## Protein content of wild-type Arabidopsis thaliana Col-0 rosettes grown without twilight (1 to 276 of 5527)

Wild-type Arabidopsis thaliana Col-0 plants were grown under 12 h light/12 h dark cycles from programmable LED lights that switched on and off abruptly, with no gradual dawn or dusk ramp. Whole rosettes were harvested at ZT23, one hour before lights-on, on day 25 after imbibition.

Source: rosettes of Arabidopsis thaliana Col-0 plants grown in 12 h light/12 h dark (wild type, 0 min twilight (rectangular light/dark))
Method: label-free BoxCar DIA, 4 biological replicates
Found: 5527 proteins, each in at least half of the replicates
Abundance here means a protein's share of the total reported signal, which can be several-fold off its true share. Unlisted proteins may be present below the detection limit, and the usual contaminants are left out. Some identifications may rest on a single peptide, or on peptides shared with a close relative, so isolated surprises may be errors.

symbol,name,abundance (%)
rbcL,Ribulose bisphosphate carboxylase large chain,12
RBCS-3B/RBCS-2B,"Ribulose bisphosphate carboxylase small subunit 3B, chloroplastic",9
RBCS-1A,"Ribulose bisphosphate carboxylase small subunit 1A, chloroplastic",3.7
AT2G34420.1,photosystem II light harvesting complex protein B1B2,3.7
LHCB5,"Chlorophyll a-b binding protein CP26, chloroplastic",1.4
PSBO2,"Oxygen-evolving enhancer protein 1-2, chloroplastic",1.2
GAPA2,"Glyceraldehyde-3-phosphate dehydrogenase GAPA2, chloroplastic",1.1
BCA1,"Beta carbonic anhydrase 1, chloroplastic",1.1
AT1G15820.1,light harvesting complex photosystem II subunit 6,0.95
atpA,"ATP synthase subunit alpha, chloroplastic",0.92
atpB,"ATP synthase subunit beta, chloroplastic",0.88
LHCB4.1,"Chlorophyll a-b binding protein CP29.1, chloroplastic",0.84
PSBP1,"Oxygen-evolving enhancer protein 2-1, chloroplastic",0.81
psbC,Photosystem II CP43 reaction center protein,0.7
RCA,"Ribulose bisphosphate carboxylase/oxygenase activase, chloroplastic",0.68
AT1G29910.1,chlorophyll A/B binding protein 3,0.64
RBCS-1B,"Ribulose bisphosphate carboxylase small subunit 1B, chloroplastic",0.58
At1g56190,"Phosphoglycerate kinase 2, chloroplastic",0.56
psbB,Photosystem II CP47 reaction center protein,0.55
PSAF,"Photosystem I reaction center subunit III, chloroplastic",0.52
psbD,Photosystem II D2 protein,0.51
psbA,Photosystem II protein D1,0.49
MS1,5-methyltetrahydropteroyltriglutamate--homocysteine methyltransferase 1,0.47
AT1G07920,GTP binding Elongation factor Tu family protein,0.46
psbE,Cytochrome b559 subunit alpha,0.44
LHCB2.2,"Chlorophyll a-b binding protein 2.2, chloroplastic",0.44
GLN2,"Glutamine synthetase, chloroplastic/mitochondrial",0.42
TUFA,"Elongation factor Tu, chloroplastic",0.42
psaA,Photosystem I P700 chlorophyll a apoprotein A1,0.41
PGK1,"Phosphoglycerate kinase 1, chloroplastic",0.4
petB,Cytochrome b6,0.39
PSBS,"Photosystem II 22 kDa protein, chloroplastic",0.39
psaB,Photosystem I P700 chlorophyll a apoprotein A2,0.38
CPN60B1,"Chaperonin 60 subunit beta 1, chloroplastic",0.37
RPL12A/RPL12C,Large ribosomal subunit protein bL12cz,0.36
psaD1,"Photosystem I reaction center subunit II-1, chloroplastic",0.32
PSAL,"Photosystem I reaction center subunit XI, chloroplastic",0.32
CYP20-3,"Peptidyl-prolyl cis-trans isomerase CYP20-3, chloroplastic",0.31
TKL-1,"Transketolase-1, chloroplastic",0.31
GAPC2,"Glyceraldehyde-3-phosphate dehydrogenase GAPC2, cytosolic",0.3
PSBQ1,"Oxygen-evolving enhancer protein 3-1, chloroplastic",0.3
LHCA4,"Chlorophyll a-b binding protein 4, chloroplastic",0.29
GAPA1,"Glyceraldehyde-3-phosphate dehydrogenase GAPA1, chloroplastic",0.29
LHCA3,"Photosystem I chlorophyll a/b-binding protein 3-1, chloroplastic",0.28
HSP70-6,"Heat shock 70 kDa protein 6, chloroplastic",0.28
PSAG,"Photosystem I reaction center subunit V, chloroplastic",0.28
FBA1,"Fructose-bisphosphate aldolase 1, chloroplastic",0.27
At1g07660,Histone H4,0.27
GAPB,"Glyceraldehyde-3-phosphate dehydrogenase GAPB, chloroplastic",0.26
GLO1,Glycolate oxidase 1,0.25
CSP41B,"Chloroplast stem-loop binding protein of 41 kDa b, chloroplastic",0.23
petA,Cytochrome f,0.23
At5g06290,"2-Cys peroxiredoxin BAS1-like, chloroplastic",0.22
petD,Cytochrome b6-f complex subunit 4,0.22
FBA2,"Fructose-bisphosphate aldolase 2, chloroplastic",0.21
PSAK,"Photosystem I reaction center subunit psaK, chloroplastic",0.2
BCA2,"Beta carbonic anhydrase 2, chloroplastic",0.2
PSAN,"Photosystem I reaction center subunit N, chloroplastic",0.19
AGT1,Serine--glyoxylate aminotransferase,0.19
LOS1,Elongation factor 2,0.18
RPS16B,Small ribosomal subunit protein uS9y,0.18
At3g55800,"Sedoheptulose-1,7-bisphosphatase, chloroplastic",0.17
LHCB3,"Chlorophyll a-b binding protein 3, chloroplastic",0.17
psaC,Photosystem I iron-sulfur center,0.17
LHCB4.2,"Chlorophyll a-b binding protein CP29.2, chloroplastic",0.17
PMDH2,"Malate dehydrogenase 2, peroxisomal",0.17
petC,"Cytochrome b6-f complex iron-sulfur subunit, chloroplastic",0.17
GDCST,"Aminomethyltransferase, mitochondrial",0.16
CPN20,"20 kDa chaperonin, chloroplastic",0.16
AT1G74730.1,transmembrane protein%2C putative (DUF1118),0.16
CP29B,"RNA-binding protein CP29B, chloroplastic",0.16
GRF4,14-3-3-like protein GF14 phi,0.16
RPL4,Large ribosomal subunit protein uL4c,0.16
AT1G04820,tubulin alpha-4 chain,0.15
CPN60A1,"Chaperonin 60 subunit alpha 1, chloroplastic",0.15
At1g32060,"Phosphoribulokinase, chloroplastic",0.15
RPI3,"Probable ribose-5-phosphate isomerase 3, chloroplastic",0.15
CAT3,Catalase-3,0.15
RPS9B,Small ribosomal subunit protein uS4z,0.15
RPL9B,Large ribosomal subunit protein uL6z/uL6y,0.15
LFNR1,"Ferredoxin--NADP reductase, leaf isozyme 1, chloroplastic",0.14
RPL18B,Large ribosomal subunit protein eL18y,0.14
PSBQ2,"Oxygen-evolving enhancer protein 3-2, chloroplastic",0.14
ATPC1,"ATP synthase gamma chain 1, chloroplastic",0.14
LHCA1,"Chlorophyll a-b binding protein 6, chloroplastic",0.14
RPS3A,Small ribosomal subunit protein uS3z,0.14
AAC1,"ADP,ATP carrier protein 1, mitochondrial",0.13
RPS19C,Small ribosomal subunit protein eS19x,0.13
RPS13A,Small ribosomal subunit protein uS15z,0.13
RPS25B,Small ribosomal subunit protein eS25y,0.13
RPS4B,Small ribosomal subunit protein eS4y,0.13
APX1,"L-ascorbate peroxidase 1, cytosolic",0.13
LHCA2,"Photosystem I chlorophyll a/b-binding protein 2, chloroplastic",0.13
RBG8,Glycine-rich RNA-binding protein 8,0.12
CLPC2,"Chaperone protein ClpC2, chloroplastic",0.12
RPS3AA,Small ribosomal subunit protein eS1z,0.12
RPP2A,Large ribosomal subunit protein P2z,0.12
RPS18A,Small ribosomal subunit protein uS13z/uS13y/uS13x,0.12
atpE,"ATP synthase epsilon chain, chloroplastic",0.12
RPL5A,Large ribosomal subunit protein uL18z,0.12
CTIMC,"Triosephosphate isomerase, cytosolic",0.12
TRX3,Thioredoxin H3,0.12
AT5G44020.1,HAD superfamily%2C subfamily IIIB acid phosphatase,0.12
RPL5,Large ribosomal subunit protein uL5c,0.12
RPS2A/RPS2B,Small ribosomal subunit protein uS5z,0.12
CP31A,"31 kDa ribonucleoprotein, chloroplastic",0.12
ACT8/ACT2,Actin-8,0.11
GLDP1,"Glycine dehydrogenase (decarboxylating) 1, mitochondrial",0.11
TCTP1,Translationally-controlled tumor protein 1,0.11
RPS14B,Small ribosomal subunit protein uS11y,0.11
HSP70-1,Heat shock 70 kDa protein 1,0.11
H2B,Histone H2B.6,0.11
TUBB8,Tubulin beta-8 chain,0.11
TIM,"Triosephosphate isomerase, chloroplastic",0.11
ACT11,Actin-11,0.11
TIP2-1,Aquaporin TIP2-1,0.11
atpF,"ATP synthase subunit b, chloroplastic",0.1
AT5G19770.1,tubulin alpha-3,0.1
LHCB2.1,"Chlorophyll a-b binding protein 2.1, chloroplastic",0.1
NDK1,Nucleoside diphosphate kinase 1,0.1
ATPD,"ATP synthase subunit delta, chloroplastic",0.1
RPL11,Large ribosomal subunit protein uL11c,0.1
SHM2,"Serine hydroxymethyltransferase 2, mitochondrial",0.1
RPSaA,Small ribosomal subunit protein uS2z,0.1
RPS15AA,Small ribosomal subunit protein uS8z/uS8w,0.1
CPEFG,"Elongation factor G, chloroplastic",0.1
MDH1,"Malate dehydrogenase 1, cytoplasmic",0.1
FTSH1,"ATP-dependent zinc metalloprotease FTSH 1, chloroplastic",0.099
RPL35,Large ribosomal subunit protein bL35c,0.099
RPS27AB/RPS27AC,Ubiquitin-ribosomal protein eS31y fusion protein,0.099
RPL7B,Large ribosomal subunit protein uL30y,0.097
AT5G36700.1,2-phosphoglycolate phosphatase 1,0.096
RPS1,Small ribosomal subunit protein bS1c,0.095
TGG2,Myrosinase 2,0.094
RPL22B,Large ribosomal subunit protein eL22z,0.093
GLU1,"Ferredoxin-dependent glutamate synthase 1, chloroplastic/mitochondrial",0.092
ARP1,Large ribosomal subunit protein uL3z,0.092
At1g54780,"UPF0603 protein At1g54780, chloroplastic",0.092
SAHH1,Adenosylhomocysteinase 1,0.092
GLP1,Germin-like protein subfamily 3 member 1,0.092
At4g02530,"Thylakoid lumenal 16.5 kDa protein, chloroplastic",0.091
PSAE1,"Photosystem I reaction center subunit IV A, chloroplastic",0.089
rps3,Small ribosomal subunit protein uS3c,0.089
LFNR2,"Ferredoxin--NADP reductase, leaf isozyme 2, chloroplastic",0.088
EIF4A1,Eukaryotic initiation factor 4A-1,0.088
GLO2,Glycolate oxidase 2,0.088
PSBO1,"Oxygen-evolving enhancer protein 1-1, chloroplastic",0.088
RPP0C,Large ribosomal subunit protein uL10x,0.087
At5g08670/At5g08680/At5g08690,"ATP synthase subunit beta-1, mitochondrial",0.087
PRXIIE,"Peroxiredoxin-2E, chloroplastic",0.087
SHM1,"Serine hydroxymethyltransferase 1, mitochondrial",0.086
At4g32260,ATPase%2C F0 complex%2C subunit B/B'%2C bacterial/chloroplast,0.086
RPE,"Ribulose-5-phosphate-3-epimerase, chloroplastic",0.085
RH3,"DEAD-box ATP-dependent RNA helicase 3, chloroplastic",0.085
FSD1,"Superoxide dismutase [Fe] 1, chloroplastic",0.084
FBA5,"Fructose-bisphosphate aldolase 5, cytosolic",0.084
TGG1,Myrosinase 1,0.083
RPS28A,Small ribosomal subunit protein eS28z/eS28y,0.082
At5g19510,Elongation factor 1-beta 2,0.082
rps4,Small ribosomal subunit protein uS4c,0.081
GGAT1,Glutamate--glyoxylate aminotransferase 1,0.081
HSP90-3,Heat shock protein 90-3,0.08
HPR,"Glycerate dehydrogenase HPR, peroxisomal",0.079
BAS1,"2-Cys peroxiredoxin BAS1, chloroplastic",0.078
FLA10,Fasciclin-like arabinogalactan protein 10,0.078
ENO2,Bifunctional enolase 2/transcriptional activator,0.078
GSTF9,Glutathione S-transferase F9,0.078
PPA6,"Soluble inorganic pyrophosphatase 6, chloroplastic",0.077
PAP6,"Plastid-lipid-associated protein 6, chloroplastic",0.077
GER3,Germin-like protein subfamily 3 member 3,0.076
HSP90-5,"Heat shock protein 90-5, chloroplastic",0.076
RPL13B,Large ribosomal subunit protein eL13z,0.076
METK4,S-adenosylmethionine synthase 4,0.076
AT5G58630.1,hypothetical protein,0.076
rpl14,Large ribosomal subunit protein uL14c,0.076
FBA8,"Fructose-bisphosphate aldolase 8, cytosolic",0.076
GSA2,"Glutamate-1-semialdehyde 2,1-aminomutase 2, chloroplastic",0.076
GPX1,"Phospholipid hydroperoxide glutathione peroxidase 1, chloroplastic",0.075
RPL7AA,Large ribosomal subunit protein eL8z,0.075
AMY3,"Alpha-amylase 3, chloroplastic",0.075
CFBP1,"Fructose-1,6-bisphosphatase 1, chloroplastic",0.075
HCF136,"Photosystem II stability/assembly factor HCF136, chloroplastic",0.074
BCHA2,BEACH domain-containing protein A2,0.074
RPL11A/RPL11B,Large ribosomal subunit protein uL5z,0.073
RPL17A,Large ribosomal subunit protein uL22z,0.073
RRF,"Ribosome-recycling factor, chloroplastic",0.072
PTAC16,"Protein PLASTID TRANSCRIPTIONALLY ACTIVE 16, chloroplastic",0.071
RPS8A,Small ribosomal subunit protein eS8z,0.07
RPL23A,Large ribosomal subunit protein uL14x/uL14z/uL14y,0.07
AT1G44030,Cysteine/Histidine-rich C1 domain family protein,0.069
RPL23AA/RPL23AB,Large ribosomal subunit protein uL23z,0.069
CRD1,"Magnesium-protoporphyrin IX monomethyl ester [oxidative] cyclase, chloroplastic",0.069
RPL30C,Large ribosomal subunit protein eL30x,0.068
AT2G10940,Bifunctional inhibitor/lipid-transfer protein/seed storage 2S albumin superfamily protein,0.068
RPS16A,Small ribosomal subunit protein uS9z,0.068
RPL3A,Large ribosomal subunit protein uL3c,0.068
CP29A,"29 kDa ribonucleoprotein, chloroplastic",0.068
HSP70-7,"Heat shock 70 kDa protein 7, chloroplastic",0.068
rps11,Small ribosomal subunit protein uS11c,0.067
TIP1-2,Aquaporin TIP1-2,0.067
At1g09310,plant/protein (Protein of unknown function%2C DUF538),0.067
TL29,"Thylakoid lumenal 29 kDa protein, chloroplastic",0.066
CLPC1,"Chaperone protein ClpC1, chloroplastic",0.065
LTP5,Non-specific lipid-transfer protein 5,0.065
PORB,"Protochlorophyllide reductase B, chloroplastic",0.065
NDPK3,"Nucleoside diphosphate kinase III, chloroplastic/mitochondrial",0.065
LHCB2.4,"Chlorophyll a-b binding protein 2.4, chloroplastic",0.065
rps7-A,Small ribosomal subunit protein uS7cz/uS7cy,0.065
At2g34460,"Uncharacterized protein At2g34460, chloroplastic",0.065
RPS6B,Small ribosomal subunit protein eS6y,0.065
HEMC,"Porphobilinogen deaminase, chloroplastic",0.064
ARF1,ADP-ribosylation factor 1,0.064
THF1,"Protein THYLAKOID FORMATION 1, chloroplastic",0.064
RPS20,Small ribosomal subunit protein bS20c,0.064
At1g53240,"Malate dehydrogenase 1, mitochondrial",0.063
HCF244,"Protein HIGH CHLOROPHYLL FLUORESCENCE PHENOTYPE 244, chloroplastic",0.062
PIP2-1,Aquaporin PIP2-1,0.062
PSRP2,Small ribosomal subunit protein cS22,0.061
FTSH8,"ATP-dependent zinc metalloprotease FTSH 8, chloroplastic",0.061
CHLI1,"Magnesium-chelatase subunit ChlI-1, chloroplastic",0.061
SAM1,S-adenosylmethionine synthase 1,0.061
VHA-A,V-type proton ATPase catalytic subunit A,0.061
TCTP2,Translationally controlled tumor protein 2,0.061
rps19,Small ribosomal subunit protein uS19c,0.06
CAC2,"Biotin carboxylase, chloroplastic",0.06
At3g58610,"Ketol-acid reductoisomerase, chloroplastic",0.059
AED3,Aspartyl protease AED3,0.059
RPS24A,Small ribosomal subunit protein eS24z,0.058
rps8,Small ribosomal subunit protein uS8c,0.058
ESM1,GDSL esterase/lipase ESM1,0.058
RPL6,Large ribosomal subunit protein uL6c,0.058
GSTU19,Glutathione S-transferase U19,0.058
PSAH2,"Photosystem I reaction center subunit VI-2, chloroplastic",0.057
RPL27AB/RPL27AC,Large ribosomal subunit protein uL15y,0.057
RPL34A,Large ribosomal subunit protein eL34z,0.056
RPL27,Large ribosomal subunit protein bL27c,0.056
rpl20,Large ribosomal subunit protein bL20c,0.055
CAT2,Catalase-2,0.055
AAC2,"ADP,ATP carrier protein 2, mitochondrial",0.055
RPL38A,Large ribosomal subunit protein eL38z/eL38y,0.055
PGK3,"Phosphoglycerate kinase 3, cytosolic",0.055
CSP41A,"Chloroplast stem-loop binding protein of 41 kDa a, chloroplastic",0.054
AVP1,Pyrophosphate-energized vacuolar membrane proton pump 1,0.054
CP33,"RNA-binding protein CP33, chloroplastic",0.054
PRXQ,"Peroxiredoxin Q, chloroplastic",0.053
TIC110,"Protein TIC110, chloroplastic",0.053
At3g20820,Leucine-rich repeat (LRR) family protein,0.053
RPL9,Large ribosomal subunit protein bL9c,0.052
RPS27A/RPS27B,Small ribosomal subunit protein eS27z,0.052
RPS26B,Small ribosomal subunit protein eS26z,0.052
RACK1A,Small ribosomal subunit protein RACK1z,0.051
ACR11,ACT domain-containing protein ACR11,0.051
RPL18AD/RPL18A1,Large ribosomal subunit protein eL20w,0.051
FTSH2,"ATP-dependent zinc metalloprotease FTSH 2, chloroplastic",0.05
RPL7C,Large ribosomal subunit protein uL30x,0.05
RPS14A,Small ribosomal subunit protein uS11z,0.05
STR4,"Rhodanese-like domain-containing protein 4, chloroplastic",0.05
RPL8A,Large ribosomal subunit protein uL2z,0.05
GSTF2,Glutathione S-transferase F2,0.05
MPT3,"Mitochondrial phosphate carrier protein 3, mitochondrial",0.05
AT5G08050.1,wiskott-aldrich syndrome family protein%2C putative (DUF1118),0.05
FLA8,Fasciclin-like arabinogalactan protein 8,0.049
NIR1,"Ferredoxin--nitrite reductase, chloroplastic",0.049
PAP3,"Probable plastid-lipid-associated protein 3, chloroplastic",0.049
CURT1B,"Protein CURVATURE THYLAKOID 1B, chloroplastic",0.048
RPS15D,Small ribosomal subunit protein uS19x,0.048
FD2,"Ferredoxin-2, chloroplastic",0.048
RPL35B,Large ribosomal subunit protein uL29y,0.048
PDX13,Pyridoxal 5'-phosphate synthase subunit PDX1.3,0.048
MET1,"Protein MET1, chloroplastic",0.048
RPL21A,Large ribosomal subunit protein eL21z/eL21y,0.047
BGLU23,Beta-glucosidase 23,0.047
RPL1,Large ribosomal subunit protein uL1c,0.047
LOX2,"Lipoxygenase 2, chloroplastic",0.047
At2g37660,"Uncharacterized protein At2g37660, chloroplastic",0.047
PREP1,"Presequence protease 1, chloroplastic/mitochondrial",0.047

Photosynthesis dominates the top of the list: both Rubisco subunits, light-harvesting proteins of photosystem II, the oxygen-evolving complex and Calvin–Benson cycle enzymes such as GAPDH, phosphoglycerate kinase and Rubisco activase. The plants were sampled at the end of the night, so proteins that accumulate only in the light may sit lower than in daytime leaf samples.